Proteins co-purifying with virion-delivered phage phiKZ gp95 in infected Pseudomonas aeruginosa PAO1

Jumbo phage phiKZ delivers several internal virion proteins into its Pseudomonas aeruginosa host along with its DNA. These proteins take part in the early stage of infection, before the proteinaceous phage nucleus forms. Here phiKZ virions were packaged with FLAG-tagged gp95. Infected PAO1 cells were lysed after 15 minutes and pulled down with anti-FLAG beads, and the results are compared with anti-FLAG pull-downs of plasmid-expressed mNeonGreen-FLAG in infected cells.

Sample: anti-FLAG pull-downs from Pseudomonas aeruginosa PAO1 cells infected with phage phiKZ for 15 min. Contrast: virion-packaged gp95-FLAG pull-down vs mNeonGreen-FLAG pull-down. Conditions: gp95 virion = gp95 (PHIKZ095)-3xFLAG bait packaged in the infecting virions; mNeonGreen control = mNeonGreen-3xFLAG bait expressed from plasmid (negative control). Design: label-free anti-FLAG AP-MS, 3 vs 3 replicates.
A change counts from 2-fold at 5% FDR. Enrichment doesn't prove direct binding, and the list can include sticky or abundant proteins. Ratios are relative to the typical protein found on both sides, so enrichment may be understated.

Of 147 proteins compared, 8 were enriched.

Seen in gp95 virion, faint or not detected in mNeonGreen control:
Q8SD67_BPDPK PHIKZ095 (Q8SD67): 3/3 replicates; PHIKZ280 (Q8SCN2): 3/3 replicates; PHIKZ189 (Q8SCX3): 3/3 replicates; PHIKZ216 (Q8SCU6): 3/3 replicates; PHIKZ238.2 (L7T0M4): 3/3 replicates; PHIKZ121 (Q8SD41): 3/3 replicates; PHIKZ092 (Q8SD70): 3/3 replicates; PHIKZ174 (Q8SCY8): 3/3 replicates.

The tagged bait gp95 is among the enriched proteins. The other enriched proteins are all phage-encoded, consistent with gp95 associating with fellow injected virion components soon after entry.